**Proteome of human U2OS osteosarcoma cells expressing exogenous CSNK2A1, pooled across CSNK2 inhibitor treatments (1 to 231 of 3239)**

U2OS osteosarcoma cells were engineered to express either wild-type CSNK2A1, the catalytic subunit of protein kinase CK2, or a triple mutant that stays active in the presence of ATP-competitive CK2 inhibitors, under tetracycline control. Cells were grown in light, medium or heavy SILAC media and treated with vehicle, the clinical-stage CK2 inhibitor CX-4945 or the selective CK2 probe SGC-CK2-1. The three labelled lysates were mixed before analysis, so this list describes the combined protein content of treated and untreated cells rather than any one condition.

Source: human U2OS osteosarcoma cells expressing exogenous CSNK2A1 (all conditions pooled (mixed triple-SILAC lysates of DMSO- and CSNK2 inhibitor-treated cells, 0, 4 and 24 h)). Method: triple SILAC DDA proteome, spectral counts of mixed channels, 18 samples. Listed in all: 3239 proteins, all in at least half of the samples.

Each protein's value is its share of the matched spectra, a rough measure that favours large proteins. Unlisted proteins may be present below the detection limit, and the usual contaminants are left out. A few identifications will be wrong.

Gene,Description,Amount (%)
ACTB,"Actin, cytoplasmic 1",1.7
GAPDH,Glyceraldehyde-3-phosphate dehydrogenase,1.5
PLEC,Plectin,1.3
NEFM/VIM/DES/…,Neurofilament medium polypeptide,0.98
AHNAK,Neuroblast differentiation-associated protein AHNAK,0.96
TUBB4B,Tubulin beta-4B chain,0.92
ENO1,Alpha-enolase,0.92
TUBA1B/TUBA4B,Tubulin alpha-1B chain,0.79
PKM/PKLR,Pyruvate kinase PKM,0.76
HSP90AB1/HSP90AB3P,Heat shock protein HSP 90-beta,0.76
FLNA,Filamin-A,0.71
EEF1A1/EEF1A1P5,Elongation factor 1-alpha 1,0.68
HSPA8,Heat shock cognate 71 kDa protein,0.63
CLTC,Clathrin heavy chain 1,0.52
ANXA2,Annexin A2,0.49
EEF2,Elongation factor 2,0.49
HSPD1,"60 kDa heat shock protein, mitochondrial",0.49
H2BK1/H2BC12/H2BC12L/…,Histone H2B type 2-K1,0.41
FASN,Fatty acid synthase,0.4
PRKDC,DNA-dependent protein kinase catalytic subunit,0.39
H4C1,Histone H4,0.38
ACTN4,Alpha-actinin-4,0.38
TLN1,Talin-1,0.38
LDHB/LDHC/LDHAL6A,L-lactate dehydrogenase B chain,0.36
HSP90AA1/HSP90AA5P/HSP90AA4P,Heat shock protein HSP 90-alpha,0.33
VCP,Transitional endoplasmic reticulum ATPase,0.33
PPIAL4E/PPIAL4C/PPIAL4D/…,Peptidyl-prolyl cis-trans isomerase A-like 4E,0.32
HNRNPA2B1,Heterogeneous nuclear ribonucleoproteins A2/B1,0.32
TPI1,Triosephosphate isomerase,0.31
HNRNPA1/HNRNPA1L2,Heterogeneous nuclear ribonucleoprotein A1,0.3
SPTB/SPTBN1,"Spectrin beta chain, erythrocytic",0.3
UBA1,Ubiquitin-like modifier-activating enzyme 1,0.29
LMNA,Prelamin-A/C,0.29
FLNB,Filamin-B,0.29
ACTN1,Alpha-actinin-1,0.29
LGALS1,Galectin-1,0.28
HSPA4,Heat shock 70 kDa protein 4,0.27
GSTP1,Glutathione S-transferase P,0.27
HSPA9,"Stress-70 protein, mitochondrial",0.26
ATP5F1B,"ATP synthase F(1) complex subunit beta, mitochondrial",0.26
DYNC1H1,Cytoplasmic dynein 1 heavy chain 1,0.26
MSN,Moesin,0.26
HSPB1,Heat shock protein beta-1,0.26
PGK1/PGK2,Phosphoglycerate kinase 1,0.25
ANXA1,Annexin A1,0.24
HNRNPK,Heterogeneous nuclear ribonucleoprotein K,0.24
YWHAE,14-3-3 protein epsilon,0.24
FSCN1,Fascin,0.23
CSE1L,Exportin-2,0.23
GDI2,Rab GDP dissociation inhibitor beta,0.23
ALDOA,Fructose-bisphosphate aldolase A,0.23
HSPA1A/HSPA1B,Heat shock 70 kDa protein 1A,0.23
CCT2,T-complex protein 1 subunit beta,0.22
LRPPRC/PNPLA8,"Leucine-rich PPR motif-containing protein, mitochondrial",0.22
LDHA,L-lactate dehydrogenase A chain,0.22
KPNB1,Importin subunit beta-1,0.22
HNRNPU,Heterogeneous nuclear ribonucleoprotein U,0.22
DHX9,ATP-dependent RNA helicase A,0.21
CCT3,T-complex protein 1 subunit gamma,0.21
SPTAN1,"Spectrin alpha chain, non-erythrocytic 1",0.21
NPM1,Nucleophosmin,0.2
HSPA5,Endoplasmic reticulum chaperone BiP,0.2
NES,Nestin,0.2
EEF1G,Elongation factor 1-gamma,0.2
ANXA5,Annexin A5,0.2
PDIA3,Protein disulfide-isomerase A3,0.19
HNRNPM,Heterogeneous nuclear ribonucleoprotein M,0.19
CCT5,T-complex protein 1 subunit epsilon,0.19
EIF4A1,Eukaryotic initiation factor 4A-I,0.19
LMNB1,Lamin-B1,0.19
FKBP4,Peptidyl-prolyl cis-trans isomerase FKBP4,0.19
CFL1,Cofilin-1,0.19
TCP1,T-complex protein 1 subunit alpha,0.19
MAP4,Microtubule-associated protein 4,0.18
PRDX1,Peroxiredoxin-1,0.18
HSPH1,Heat shock protein 105 kDa,0.18
RPS3,Small ribosomal subunit protein uS3,0.18
YWHAZ,14-3-3 protein zeta/delta,0.18
MDH2,"Malate dehydrogenase, mitochondrial",0.18
PABPC1/PABPC1L/PABPC3,Polyadenylate-binding protein 1,0.18
NONO,Non-POU domain-containing octamer-binding protein,0.18
P4HB,Protein disulfide-isomerase,0.18
CCT4,T-complex protein 1 subunit delta,0.17
RPL4,Large ribosomal subunit protein uL4,0.17
ATP5F1A,"ATP synthase F(1) complex subunit alpha, mitochondrial",0.17
IMPDH2,Inosine-5'-monophosphate dehydrogenase 2,0.17
VCL,Vinculin,0.17
CCT8,T-complex protein 1 subunit theta,0.17
NME1,Nucleoside diphosphate kinase A,0.17
DHRS2,"Dehydrogenase/reductase SDR family member 2, mitochondrial",0.17
HSP90B1/HSP90B2P,Endoplasmin,0.17
EPRS1,Bifunctional glutamate/proline--tRNA ligase,0.17
XRCC6,X-ray repair cross-complementing protein 6,0.17
NASP,Nuclear autoantigenic sperm protein,0.16
MTHFD1,"C-1-tetrahydrofolate synthase, cytoplasmic",0.16
PRPF8,Pre-mRNA-processing-splicing factor 8,0.16
SLC25A5/SLC25A31,ADP/ATP translocase 2,0.16
RACK1,Small ribosomal subunit protein RACK1,0.16
TKT,Transketolase,0.16
HNRNPR,Heterogeneous nuclear ribonucleoprotein R,0.16
HADHA,"Trifunctional enzyme subunit alpha, mitochondrial",0.16
EEF1D,Elongation factor 1-delta,0.16
VDAC1,Non-selective voltage-gated ion channel VDAC1,0.15
STIP1,Stress-induced-phosphoprotein 1,0.15
DDX39B,Spliceosome RNA helicase DDX39B,0.15
DNM1L,Dynamin-1-like protein,0.15
PARP1,Poly [ADP-ribose] polymerase 1,0.15
SNRNP200,U5 small nuclear ribonucleoprotein 200 kDa helicase,0.15
CALR,Calreticulin,0.15
G6PD,Glucose-6-phosphate 1-dehydrogenase,0.15
IQGAP1,Ras GTPase-activating-like protein IQGAP1,0.15
TRIM28,Transcription intermediary factor 1-beta,0.15
DDX17,Probable ATP-dependent RNA helicase DDX17,0.15
GCN1,Stalled ribosome sensor GCN1,0.14
CCT7,T-complex protein 1 subunit eta,0.14
EIF3A,Eukaryotic translation initiation factor 3 subunit A,0.14
EIF4G1,Eukaryotic translation initiation factor 4 gamma 1,0.14
PCBP1,Poly(rC)-binding protein 1,0.14
MATR3,Matrin-3,0.14
TOP2A,DNA topoisomerase 2-alpha,0.14
SF3B1,Splicing factor 3B subunit 1,0.14
EZR,Ezrin,0.14
PTBP1,Polypyrimidine tract-binding protein 1,0.14
PAICS,Bifunctional phosphoribosylaminoimidazole carboxylase/phosphoribosylaminoimidazole succinocarboxamide synthetase,0.14
RPL6,Large ribosomal subunit protein eL6,0.14
CLIC1,Chloride intracellular channel protein 1,0.14
DPYSL2,Dihydropyrimidinase-related protein 2,0.14
MAGEB16/MAGEB17/MAGEB3/…,Melanoma-associated antigen B16,0.13
PFN1,Profilin-1,0.13
NCL,Nucleolin,0.13
SFPQ,"Splicing factor, proline- and glutamine-rich",0.13
ATIC,Bifunctional purine biosynthesis protein ATIC,0.13
TARS1,"Threonine--tRNA ligase 1, cytoplasmic",0.13
PSMD2,26S proteasome non-ATPase regulatory subunit 2,0.13
USP5,Ubiquitin carboxyl-terminal hydrolase 5,0.13
ILF3,Interleukin enhancer-binding factor 3,0.13
PA2G4,Proliferation-associated protein 2G4,0.13
XPO1,Exportin-1,0.13
EIF5A/EIF5AL1/EIF5A2,Eukaryotic translation initiation factor 5A-1,0.13
RPSA,Small ribosomal subunit protein uS2,0.13
SND1,Staphylococcal nuclease domain-containing protein 1,0.13
QARS1,Glutamine--tRNA ligase,0.13
GANAB,Neutral alpha-glucosidase AB,0.13
HNRNPL,Heterogeneous nuclear ribonucleoprotein L,0.12
PPA1,Inorganic pyrophosphatase,0.12
RPS8,Small ribosomal subunit protein eS8,0.12
GARS1,Glycine--tRNA ligase,0.12
ACLY,ATP-citrate synthase,0.12
AHCY,Adenosylhomocysteinase,0.12
MCM3,DNA replication licensing factor MCM3,0.12
ANXA6,Annexin A6,0.12
IARS1,"Isoleucine--tRNA ligase, cytoplasmic",0.12
RAN,GTP-binding nuclear protein Ran,0.12
IPO5,Importin-5,0.12
MCM7,DNA replication licensing factor MCM7,0.12
HNRNPF,Heterogeneous nuclear ribonucleoprotein F,0.12
EIF3B,Eukaryotic translation initiation factor 3 subunit B,0.12
GOT2,"Aspartate aminotransferase, mitochondrial",0.12
XRCC5,X-ray repair cross-complementing protein 5,0.11
PDIA6,Protein disulfide-isomerase A6,0.11
EFTUD2,116 kDa U5 small nuclear ribonucleoprotein component,0.11
SF3B3,Splicing factor 3B subunit 3,0.11
PPP2R1A,Serine/threonine-protein phosphatase 2A 65 kDa regulatory subunit A alpha isoform,0.11
DARS1,"Aspartate--tRNA ligase, cytoplasmic",0.11
DDB1,DNA damage-binding protein 1,0.11
GART,Trifunctional purine biosynthetic protein adenosine-3,0.11
IPO7,Importin-7,0.11
PGAM2/PGAM1/PGAM4,Phosphoglycerate mutase 2,0.11
RPL5,Large ribosomal subunit protein uL18,0.11
RPN1,Dolichyl-diphosphooligosaccharide--protein glycosyltransferase subunit 1,0.11
LARS1,"Leucine--tRNA ligase, cytoplasmic",0.11
PHGDH,D-3-phosphoglycerate dehydrogenase,0.11
YARS1,"Tyrosine--tRNA ligase, cytoplasmic",0.11
TUBB,Tubulin beta chain,0.11
TAGLN2/TAGLN3,Transgelin-2,0.11
ATP1A1/ATP1A3/ATP4A/…,Sodium/potassium-transporting ATPase subunit alpha-1,0.11
SLC3A2,Amino acid transporter heavy chain SLC3A2,0.11
RPL7A,Large ribosomal subunit protein eL8,0.11
HK1/HKDC1,Hexokinase-1,0.11
PHB2,Prohibitin-2,0.11
KTN1,Kinectin,0.11
TUBB6,Tubulin beta-6 chain,0.11
H1-4/H1-5/H1-3/…,Histone H1.4,0.11
AARS1,"Alanine--tRNA ligase, cytoplasmic",0.11
GPI/SIX5,Glucose-6-phosphate isomerase,0.1
PSMD1,26S proteasome non-ATPase regulatory subunit 1,0.1
VDAC2,Non-selective voltage-gated ion channel VDAC2,0.1
RPS2,Small ribosomal subunit protein uS5,0.1
DDX1,ATP-dependent RNA helicase DDX1,0.1
KPNA2,Importin subunit alpha-1,0.1
RPS3A,Small ribosomal subunit protein eS1,0.1
DDX5,Probable ATP-dependent RNA helicase DDX5,0.1
SRSF1,Serine/arginine-rich splicing factor 1,0.1
EIF2S1,Eukaryotic translation initiation factor 2 subunit 1,0.1
YWHAQ,14-3-3 protein theta,0.1
PHB1,Prohibitin 1,0.1
MCM4/MCM8,DNA replication licensing factor MCM4,0.1
SFN,14-3-3 protein sigma,0.1
PPIB,Peptidyl-prolyl cis-trans isomerase B,0.1
H2AC4/H2AC11/H2AC7/…,Histone H2A type 1-B/E,0.1
NCAPD2,Condensin complex subunit 1,0.1
TUFM,"Elongation factor Tu, mitochondrial",0.099
MDH1,"Malate dehydrogenase, cytoplasmic",0.099
AP2B1,AP-2 complex subunit beta,0.098
CHD4,Chromodomain-helicase-DNA-binding protein 4,0.098
CCT6A,T-complex protein 1 subunit zeta,0.098
KARS1,Lysine--tRNA ligase,0.097
FUBP1,Far upstream element-binding protein 1,0.097
YBX1/YBX2,Y-box-binding protein 1,0.096
PLIN3,Perilipin-3,0.096
PUF60,Poly(U)-binding-splicing factor PUF60,0.096
CAP1,Adenylyl cyclase-associated protein 1,0.095
PDCD6IP,Programmed cell death 6-interacting protein,0.095
RPS4Y1/RPS4X/RPS4Y2,"Small ribosomal subunit protein eS4, Y isoform 1",0.095
UQCRC1,"Cytochrome b-c1 complex subunit 1, mitochondrial",0.094
RARS1,"Arginine--tRNA ligase, cytoplasmic",0.094
CAD,Multifunctional protein CAD,0.094
TXNRD1,"Thioredoxin reductase 1, cytoplasmic",0.094
PRDX5,"Peroxiredoxin-5, mitochondrial",0.093
NPEPPSL1/NPEPPS,Puromycin-sensitive aminopeptidase-like protein,0.093
SEPTIN7/SEPTIN14,Septin-7,0.093
GOT1,"Aspartate aminotransferase, cytoplasmic",0.092
DDX21,Nucleolar RNA helicase 2,0.092
GMPS,GMP synthase [glutamine-hydrolyzing],0.092
ILF2,Interleukin enhancer-binding factor 2,0.091
CLIC4,Chloride intracellular channel protein 4,0.091
SYNCRIP,Heterogeneous nuclear ribonucleoprotein Q,0.091
PGD,"6-phosphogluconate dehydrogenase, decarboxylating",0.091
RPLP0/RPLP0P6,Large ribosomal subunit protein uL10,0.091
MYH10,Myosin-10,0.09
PFKP,"ATP-dependent 6-phosphofructokinase, platelet type",0.09

The most abundant proteins are the usual mainstays of a cultured cell: actin, tubulins, glycolytic enzymes such as GAPDH, enolase and pyruvate kinase, and chaperones of the HSP90 and HSP70 families. Large cytoskeletal linkers such as plectin, AHNAK, filamins and talin rank high, and the vimentin-containing intermediate filament group sits near the top, in keeping with the mesenchymal origin of osteosarcoma cells. Values are each protein's share of all spectra, not absolute amounts. The replicates are repeated cultures of the one cell line, not samples from separate individuals.